## Schizosaccharomyces pombe tRNA (guanine-N(7)-)-methyltransferase non-catalytic subunit trm82 (trm82)

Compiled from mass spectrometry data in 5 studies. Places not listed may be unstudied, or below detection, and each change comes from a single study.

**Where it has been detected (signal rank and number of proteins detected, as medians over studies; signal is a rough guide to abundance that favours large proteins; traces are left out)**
• cultured cells  no. 1700 of 3000 (2 studies, 1400 to 2000)

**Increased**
• fission yeast p41-nmt1:slp1 cells grown in EMM | thiamine (5 h, slp1 repression) vs 0 h | 1.6-fold (n=4)
• fission yeast p41-nmt1:slp1 cells grown in EMM | thiamine (6 h, slp1 repression) vs 0 h | 1.7-fold (n=4)
• culture medium of Schizosaccharomyces pombe cells grown in defined synthetic medium for 12 h | phosphate starvation for 12 h vs phosphate-replete medium | 2-fold (n=3)

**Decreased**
• Schizosaccharomyces pombe whole-cell lysates | phosphate-free medium for 4 h vs before starvation | 1.4-fold
• Schizosaccharomyces pombe whole-cell lysates | phosphate-free medium for 8 h vs before starvation | 1.8-fold
• Schizosaccharomyces pombe whole-cell lysates | phosphate-free medium for 12 h vs before starvation | 1.5-fold